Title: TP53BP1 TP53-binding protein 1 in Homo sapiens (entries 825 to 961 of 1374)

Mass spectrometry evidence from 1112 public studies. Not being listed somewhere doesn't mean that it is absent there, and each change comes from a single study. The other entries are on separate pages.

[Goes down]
day 18 vs day 0 of neuronal induction, 3D culture — human ReNcell neural stem cells differentiated into neurons — 1.3-fold (n=2)
Semliki Forest virus infection vs mock — human THP-1 cells — 1.6-fold (n=4)
32 °C vs 37 °C in non-silencing control cells — human U-2 OS osteosarcoma cells — 1.6-fold (n=4)
32 °C vs 37 °C in CPSF6 knockdown cells — human U-2 OS osteosarcoma cells — 1.8-fold (n=4)

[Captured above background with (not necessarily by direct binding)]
V5-CT45 pull-down vs V5 alone — anti-V5 pull-downs from human COV318 ovarian cancer cells — quantified only in COV318 V5-CT45 (n=3)
APEX2-ILK induced vs not induced — streptavidin pull-downs of BN2-labeled proteins from human cells with doxycycline-inducible APEX2-ILK — 5.5-fold (n=3)
PLK1-3HA pull-down vs control pull-down — anti-HA pull-downs from human cultured cells arrested in mitosis with nocodazole and treated with BI-2536 — 7.8-fold (n=6)
EED pull-down vs IgG control, cycling cells — anti-EED pull-downs from human fibroblasts vs anti-IgG pull-downs from human fibroblasts — 2.5-fold (n=3)
BirA*-FTO pull-down vs NLS-BirA* — streptavidin BioID pull-downs from human HEK293 T-REx Flp-In cells — 2-fold (n=4)
BirA*-METTL3 (N-terminal) pull-down vs BirA* alone — streptavidin BioID pull-downs from human HEK293 T-REx Flp-In cells — 2.6-fold (n=4)
BirA*-METTL3 (N-terminal) pull-down vs NLS-BirA* — streptavidin BioID pull-downs from human HEK293 T-REx Flp-In cells — 2.4-fold (n=4)
FLAG-TurboID-UPF1 vs FLAG-TurboID alone, in SMG7 knockout cells — streptavidin pull-downs of biotinylated proteins from human Flp-In T-REx 293 cells expressing FLAG-TurboID constructs — quantified only in UPF1 SMG7 KO (n=3)
IQGAP3 promoter region 1 DNA pull-down vs control pull-down — biotinylated DNA pull-downs from nuclear extracts of human glioblastoma stem cells — 15-fold (n=2)
IQGAP3 promoter region 2 DNA pull-down vs control pull-down — biotinylated DNA pull-downs from nuclear extracts of human glioblastoma stem cells — 13-fold (n=2)
base-edited endogenous p53-BirA* fusion vs uncut T2A-BirA* cells (no guide RNA) — streptavidin pull-downs from human HCT116 cells — 2.8-fold (n=3)
PLPBP co-immunoprecipitation vs control IgG — co-immunoprecipitations from human HEK293 cells — quantified only in PLPBP IP (n=4)
GFP-FIP200 pull-down vs GFP alone, complete medium — GFP-Trap pull-downs from doxycycline-induced human Flp-In T-REx 293 cells — 310-fold (n=3)
GFP-FIP200 pull-down vs GFP alone, EBSS starvation for 2 h — GFP-Trap pull-downs from doxycycline-induced human Flp-In T-REx 293 cells — 160-fold (n=3)
BirA*Flag-tLT330 pull-down vs BirA*Flag alone — streptavidin pull-downs from human HEK293 cells — 3.9-fold (n=3)
tLT330-BirA*Flag pull-down vs BirA*Flag alone — streptavidin pull-downs from human HEK293 cells — 3.1-fold (n=3)
eGFP-FAN1 pull-down vs parental cells without GFP-FAN1 — GFP-Trap pull-downs from nuclear-enriched extracts of human HEK293 Flp-In T-REx cells — 3.9-fold (n=4)
anti-CCT3 IP vs mock IgG IP, nuclear fraction — pull-downs from the nuclear fraction of DSP-crosslinked human HEK293-F cells — quantified only in nucleus CCT3 (n=4)
HA-GABARAP-L2 WT pull-down vs HA-only control — anti-HA pull-downs from human HEK293T cells — quantified only in GABARAP-L2 WT (n=3)
HA-GABARAP-L2 S87/88A pull-down vs HA-only control — anti-HA pull-downs from human HEK293T cells — quantified only in S87/88A (n=3)
HA-GABARAP-L2 S87/88D pull-down vs HA-only control — anti-HA pull-downs from human HEK293T cells — quantified only in S87/88D (n=3)
BirA*-CoREST1 pull-down vs BirA*-NLS — streptavidin pull-downs from human HEK293T cells transiently expressing BirA* fusion proteins — 2.1-fold (n=3)
FLAG-GABARAPL1 pull-down vs control — anti-FLAG pull-downs from human HEK293T cells — quantified only in GABARAPL1 WT (n=2)
FLAG-Nup50 (aa 1-120) pull-down vs empty vector — anti-FLAG pull-downs from human HEK293T cells — 7.9-fold (n=3)
APEX2-SEC13 vs APEX2 alone, in parental cells — human 293T cells expressing APEX2 alone or APEX2-tagged ER exit site components — quantified only in PAR SEC13 (n=4)
GFP-PP1-NIPP1 pull-down vs GFP alone — anti-GFP pull-downs from human HEK293T cells — quantified only in GFP-PP1-NIPP1 (n=3)
SunTag-lamin A vs untagged lamin A — streptavidin pull-downs from paraformaldehyde-fixed human HEK293T cells expressing lamin A, labelled in trans with scFv-APEX2 — 2-fold (n=3)
GFP-GABARAPL2 pull-down vs GFP-3xFLAG alone — anti-GFP pull-downs from human MCF-7 cells expressing doxycycline-induced GFP-tagged proteins — quantified only in GABARAPL2 (n=4)
GFP-LC3B pull-down vs GFP-3xFLAG alone — anti-GFP pull-downs from human MCF-7 cells expressing doxycycline-induced GFP-tagged proteins — quantified only in LC3B (n=4)
ERα-Flag BAR without doxycycline vs with doxycycline (ERα-Flag silenced) — anti-Flag BAR pull-downs from human MCF7-Tet-Off cells with inducible ERα-Flag — 6.6-fold (n=3)
ERα BAR vs no-primary-antibody control — BAR pull-downs from human MCF7 cells — 9.3-fold (n=3)
IFNAR2-TurboID vs Lyn11-GFP-TurboID, no IFN-α2 — streptavidin pull-downs of biotinylated proteins from human MRC-5/hTERT lung fibroblasts expressing TurboID fusions — quantified only in IFNAR2 0 min (n=3)
IFNAR2-TurboID vs Lyn11-GFP-TurboID, both with IFN-α2 for 60 min — streptavidin pull-downs of biotinylated proteins from human MRC-5/hTERT lung fibroblasts expressing TurboID fusions — quantified only in IFNAR2 60 min (n=3)
anti-PCGF6 pull-down vs rabbit IgG, DMSO-treated cells — RIME pull-downs from human OCI-Ly7 lymphoma cells — quantified only in PCGF6 DMSO (n=4)
V5-CT45 pull-down vs V5 alone — anti-V5 pull-downs from human OVCAR5 ovarian cancer cells — quantified only in OVCAR5 V5-CT45 (n=3)
HILPDA-TurboID pull-down vs NES-TurboID pull-down — streptavidin pull-downs from human RCC4 clear cell renal carcinoma cells expressing TurboID fusions — 4.3-fold (n=2)
UVC-irradiated EdU-labelled vs UVC-irradiated unlabelled — anti-EdU/streptavidin pull-downs of repaired chromatin from hTert-immortalised human skin fibroblasts — 2.4-fold (n=3)
EdU-labelled nascent chromatin capture vs no-EdU control — EdU-labelled nascent chromatin captured by iPOC from human U2OS cells — 2.1-fold (n=6)
GFP-TPX2 pull-down vs GFP alone — anti-GFP pull-downs from human U2OS cells — quantified only in GFP-TPX2 (n=3)
anti-SUMO2/3 IP vs control IgG IP, in wild-type cells — immunoprecipitates from human U2OS cells — quantified only in WT SUMO2/3 IP (n=3)
anti-SUMO2/3 IP vs control IgG IP, in SENP3 knockout cells — immunoprecipitates from human U2OS cells — 110-fold (n=3)
TRF2 ChIP vs IgG ChIP — anti-telomere-factor ChIP pull-downs of crosslinked chromatin from human U2OS cells — 3.6-fold (n=4)
ZBTB48 ChIP vs IgG ChIP — anti-telomere-factor ChIP pull-downs of crosslinked chromatin from human U2OS cells — 140-fold (n=4)
TurboID-TAp53β pull-down vs TurboID alone — streptavidin pull-downs from human U2OS Flp-In T-REx cells expressing TurboID fusions, induced with tetracycline for 24 h — 3.3-fold (n=3)
TurboID-TAp53γ pull-down vs TurboID alone — streptavidin pull-downs from human U2OS Flp-In T-REx cells expressing TurboID fusions, induced with tetracycline for 24 h — 2.1-fold (n=3)
TurboID-Δ133p53β pull-down vs TurboID alone — streptavidin pull-downs from human U2OS Flp-In T-REx cells expressing TurboID fusions, induced with tetracycline for 24 h — 2.2-fold (n=3)
H3K9me3-targeted ProtA-Turbo vs IgG-targeted control — streptavidin pull-downs after antibody-targeted ProtA-Turbo biotinylation in human U937 cells — 2.4-fold (n=3)
SUMO2/3 pull-down vs IgG control pull-down, vehicle-treated — RIME chromatin pull-downs from human VCaP cells — quantified only in SUMO DMSO vehicle (n=3)

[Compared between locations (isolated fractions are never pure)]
late vs early endosomes, infected without amphotericin B — Homo sapiens A549 cells — 1.9-fold higher (n=3)
nucleus vs cytosol, resting cells — Homo sapiens CD4+ T cells — 8.1-fold higher (n=3)
cortical plate vs ventricular zone — microdissected layers of human developing neocortex — 2.3-fold higher (n=4, technical repeats)
nucleus vs cytoplasm in mock-infected cells — Homo sapiens cultured cells — 9.5-fold higher (n=4)
FOXJ1-positive vs FOXJ1-negative epithelium — laser-microdissected epithelial cells from human fallopian tube lesions and high-grade serous carcinoma — 1.8-fold higher (n=25)
fibroblasts vs embryonic stem cells — Homo sapiens — 2.7-fold higher (n=3)
fibroblastic foci vs IPF alveoli — laser-capture microdissected formalin-fixed lung tissue from humans — 17-fold lower (n=12)
fibroblasts vs iPSCs — Homo sapiens — 1.5-fold higher (n=3)
nuclear vs cytoplasmic fraction, mock-infected — Homo sapiens foreskin fibroblasts — 59-fold higher (n=3)
nuclear fraction vs cytoplasmic fraction — Homo sapiens HEK293F cells — 8.3-fold higher (n=4)
microsomes vs cell lysate — human HEK293T cells expressing cleavable epitope-tagged REEP5 — 2.2-fold lower (n=3)
microsomes vs cell lysate — human HEK293T cells expressing cleavable epitope-tagged SEC61b — 2-fold lower (n=3)
HepG2 cells vs PH5CH hepatocytes — Homo sapiens — 3.3-fold lower (n=3)
HT-29 cells vs iPSCs — Homo sapiens — 1.4-fold higher (n=3)
HUVECs vs iPSCs — Homo sapiens — 1.8-fold lower (n=3)
hiPS cells vs HEK293 cells, both carrying inducible KRAB-dCas9 — Homo sapiens — 13-fold higher (n=3)
neurites vs somata, wild-type ZNF804A — Homo sapiens iPSC-derived cortical neurons — 2-fold lower (n=5)
nucleus vs whole cell input — human neural stem cells — 5-fold higher (n=4)
nucleus vs cytosol — human neural stem cells — 5.6-fold higher (n=4)
hSYN1::dTomato+ neurons vs SOX2::EGFP+ progenitors at day 40 — Homo sapiens — 1.6-fold higher (n=3)
hSYN1::dTomato+ neurons vs SOX2::EGFP+ progenitors at day 60 — Homo sapiens — 1.5-fold higher (n=3)
hSYN1::dTomato+ neurons vs SOX2::EGFP+ progenitors at day 90 — Homo sapiens — 1.4-fold higher (n=3)
hSYN1::dTomato+ neurons vs SOX2::EGFP+ progenitors at day 120 — Homo sapiens — 1.5-fold higher (n=3)
islets vs exocrine tissue, non-pregnant — Homo sapiens — 3-fold higher (n=6)
SCC-25 cells vs HSC-6 cells — Homo sapiens — 2.8-fold lower (n=3)
whole adipose tissue vs stromal vascular fraction — Homo sapiens — 1.6-fold lower (n=7)

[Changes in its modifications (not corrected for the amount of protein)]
K1626 acetylation (Q12888): KANSL2 knockout vs wild type — human JJN3 multiple myeloma cells — 1.3-fold lower (n=4)
K1667 acetylation (Q12888): HDAC3 knockout with catalytically inactive HDAC3 vs wild type — human HAP1 cells — 2.9-fold higher (n=3)
K217 acetylation (Q12888): HDAC3 knockout with catalytically inactive HDAC3 vs wild type — human HAP1 cells — 1.3-fold higher (n=3)
S1002 phosphorylation (Q12888): 10% serum (10 min) vs untreated — human ML-1 cells — 21-fold higher (n=4)
S1002 phosphorylation (Q12888): vvDD-IL2 vaccinia virus infection vs mock — human PANC-1 pancreatic carcinoma cells — 1.9-fold higher (n=4)
S1002 phosphorylation (Q12888): copanlisib plus subasumstat (24 h) vs vehicle control (24 h) — human pancreatic ductal adenocarcinoma cells — 1.8-fold higher (n=3)
S1002 phosphorylation (Q12888): okadaic acid vs untreated — human retinal pigment epithelial cells — 2.5-fold higher (n=3)
S1002 phosphorylation (Q12888): 4 days vs 0 min of differentiation — human pluripotent stem cells differentiating into cerebral organoids — 1.6-fold higher (n=4)
S1002 phosphorylation (Q12888): 8 days vs 0 min of differentiation — human pluripotent stem cells differentiating into cerebral organoids — 1.8-fold higher (n=4)
S1002 phosphorylation (Q12888): ionizing irradiation vs untreated, urea lysis — human U2OS osteosarcoma cells — 3.8-fold higher (n=3)
S1002 phosphorylation (Q12888): 10 uM doxorubicin for 60 min vs untreated, control siRNA — nuclear fraction of human U2OS osteosarcoma cells — 6.4-fold higher (n=2)
S1028 phosphorylation (Q12888): orthochromatic stage vs polychromatophilic stage — FACS-sorted erythroid cells from in vitro differentiation of human CD34+ hematopoietic stem and progenitor cells — 2.1-fold lower (n=4)
S1028 phosphorylation (Q12888): DYRK1B-SFB overexpression (doxycycline, 36 h) vs DYRK1B control line — human RPE1 epithelial cells — 1.7-fold lower (n=2)
S1028 phosphorylation (Q12888): 8 days vs 0 min of differentiation — human pluripotent stem cells differentiating into cerebral organoids — 1.3-fold higher (n=4)
S105 phosphorylation (Q12888): 10% serum (10 min) vs untreated — human HepG2 cells — 37-fold lower (n=4)
S105 phosphorylation (Q12888): 10% serum (10 min) vs untreated — human ML-1 cells — 52-fold lower (n=4)
S1067 phosphorylation (Q12888): copanlisib plus subasumstat (24 h) vs vehicle control (24 h) — human pancreatic ductal adenocarcinoma cells — 1.8-fold higher (n=3)
S1067 phosphorylation (Q12888): DYRK1B-SFB overexpression (doxycycline, 36 h) vs DYRK1B control line — human RPE1 epithelial cells — 1.4-fold lower (n=2)
S1068 phosphorylation (Q12888): CT45 siRNA vs control siRNA, untreated — human 59M ovarian cancer cells — 1.7-fold lower (n=4)
S1068 phosphorylation (Q12888): RICTOR shRNA vs scrambled shRNA, both not irradiated — human ACHN kidney cancer cells with RICTOR shRNA vs human ACHN kidney cancer cells with scrambled shRNA — 2.2-fold lower (n=4)
S1068 phosphorylation (Q12888): ionizing irradiation vs not irradiated, scrambled shRNA — human ACHN kidney cancer cells with scrambled shRNA — 4.9-fold higher (n=4)
S1068 phosphorylation (Q12888): MRTX1257 (24 h) vs DMSO — human NCI-H358 lung cancer cells — 1.5-fold higher (n=4)
S1068 phosphorylation (Q12888): Salmonella infection (30 min) vs uninfected — human HCT116 cells — 1.7-fold lower (n=3)
S1068 phosphorylation (Q12888): Salmonella infection for 2 h vs 30 min — human HCT116 cells — 1.8-fold higher (n=3)
S1068 phosphorylation (Q12888): MRTX1257 (24 h) vs DMSO — human MIA PaCa-2 pancreatic cancer cells — 1.3-fold higher (n=4)
S1068 phosphorylation (Q12888): copanlisib plus subasumstat (24 h) vs vehicle control (24 h) — human pancreatic ductal adenocarcinoma cells — 1.5-fold higher (n=3)
S1068 phosphorylation (Q12888): okadaic acid vs untreated — human retinal pigment epithelial cells — 1.3-fold lower (n=3)
S1068 phosphorylation (Q12888): DYRK1B-SFB overexpression (doxycycline, 36 h) vs DYRK1B control line — human RPE1 epithelial cells — 1.4-fold lower (n=2)
S1068 phosphorylation (Q12888): kinase-dead DYRK1A(K188R)-SFB vs wild-type DYRK1A-SFB overexpression — human RPE-1 retinal pigment epithelial cells — 1.7-fold higher (n=4)
S1068 phosphorylation (Q12888): 2 µM rosiglitazone vs solvent control — differentiated human SGBS adipocytes at day 12 — 1.9-fold lower (n=4)
S1068 phosphorylation (Q12888): ionizing irradiation vs untreated, urea lysis — human U2OS osteosarcoma cells — 6-fold higher (n=3)
S1068 phosphorylation (Q12888): ionizing irradiation vs untreated, RNA-Bee lysis — human U2OS osteosarcoma cells — 5.3-fold higher (n=3)
S1068 phosphorylation (Q12888): 10 uM doxorubicin for 60 min vs untreated, control siRNA — nuclear fraction of human U2OS osteosarcoma cells — 8.9-fold higher (n=2)
S1094 phosphorylation (Q12888): cisplatin for 24 h vs untreated, V5-CT45 cells — human OVCAR5 ovarian cancer cells — 1.9-fold higher (n=4)
S1094 phosphorylation (Q12888): DYRK1A(WT)-SFB overexpression vs parental — human RPE-1 retinal pigment epithelial cells — 1.8-fold higher (n=4)
S1094 phosphorylation (Q12888): kinase-dead DYRK1A(K188R)-SFB vs wild-type DYRK1A-SFB overexpression — human RPE-1 retinal pigment epithelial cells — 2.3-fold lower (n=4)
S1094 phosphorylation (Q12888): 2 µM rosiglitazone vs solvent control — differentiated human SGBS adipocytes at day 12 — 1.6-fold lower (n=4)
S1094 phosphorylation (Q12888): 4 days vs 0 min of differentiation — human pluripotent stem cells differentiating into cerebral organoids — 1.3-fold higher (n=4)
S1094 phosphorylation (Q12888): 8 days vs 0 min of differentiation — human pluripotent stem cells differentiating into cerebral organoids — 1.3-fold higher (n=4)
S1094 phosphorylation (Q12888): 10 µM ALGERNON (72 h) vs untreated — human U251 glioblastoma cells — 1.5-fold lower (n=4)
S1094 phosphorylation (Q12888): ionizing irradiation vs untreated, urea lysis — human U2OS osteosarcoma cells — 1.7-fold lower (n=3)
S1094 phosphorylation (Q12888): ionizing irradiation vs untreated, RNA-Bee lysis — human U2OS osteosarcoma cells — 1.9-fold lower (n=3)
S1094 and/or S1101 phosphorylation (Q12888): activation for 15 min vs unstimulated — human Jurkat T cells — 4.1-fold higher (n=3)
S1094 and/or S1101 phosphorylation (Q12888): activation for 6 h vs unstimulated — human Jurkat T cells — 7.3-fold higher (n=3)
S1094 and/or S1101 phosphorylation (Q12888): activation for 18 h vs unstimulated — human Jurkat T cells — 4.6-fold higher (n=3)
S1101 phosphorylation (Q12888): MRTX1257 (24 h) vs DMSO — human NCI-H358 lung cancer cells — 1.4-fold higher (n=4)
S1101 phosphorylation (Q12888): copanlisib (24 h) vs vehicle control (24 h) — human pancreatic ductal adenocarcinoma cells — 1.8-fold higher (n=3)
S1101 phosphorylation (Q12888): copanlisib plus subasumstat (24 h) vs vehicle control (24 h) — human pancreatic ductal adenocarcinoma cells — 1.7-fold higher (n=3)
S1101 phosphorylation (Q12888): 4 days vs 0 min of differentiation — human pluripotent stem cells differentiating into cerebral organoids — 1.8-fold higher (n=4)
S1101 phosphorylation (Q12888): 8 days vs 0 min of differentiation — human pluripotent stem cells differentiating into cerebral organoids — 2-fold higher (n=4)
S1101 phosphorylation (Q12888): LB-100 (4 µM, 12 h) vs untreated — human SW-480 colorectal adenocarcinoma cells — 1.6-fold lower (n=4)
S1101 phosphorylation (Q12888): MRTX1257 (72 h) vs DMSO — human SW837 colorectal cancer cells — 1.7-fold higher (n=4)
S1101 phosphorylation (Q12888): ionizing irradiation vs untreated, urea lysis — human U2OS osteosarcoma cells — 2.2-fold lower (n=3)
S1101 phosphorylation (Q12888): ionizing irradiation vs untreated, RNA-Bee lysis — human U2OS osteosarcoma cells — 2.6-fold lower (n=3)
S1104 phosphorylation (Q12888): 10% serum (10 min) vs untreated — human ML-1 cells — 3.5-fold lower (n=4)
S1104 phosphorylation (Q12888): cisplatin for 24 h vs untreated, V5 control cells — human OVCAR5 ovarian cancer cells — 2.9-fold higher (n=4)
S1104 phosphorylation (Q12888): cisplatin for 24 h vs untreated, V5-CT45 cells — human OVCAR5 ovarian cancer cells — 3.5-fold higher (n=4)
S1104 phosphorylation (Q12888): 10 µM ALGERNON (72 h) vs untreated — human U251 glioblastoma cells — 2.4-fold lower (n=4)
S1113 phosphorylation (Q12888): MRTX1257 (24 h) vs DMSO — human NCI-H358 lung cancer cells — 1.4-fold higher (n=4)